## Isocitrate dehydrogenase (APZ42_020445), Daphnia magna

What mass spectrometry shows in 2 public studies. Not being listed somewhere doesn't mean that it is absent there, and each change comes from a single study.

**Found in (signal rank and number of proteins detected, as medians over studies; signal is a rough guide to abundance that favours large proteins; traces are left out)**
• whole body | #640 of 4400 (1 study)
• gut | #700 of 5000 (1 study)
• whole organism | #560 of 2300 (1 study)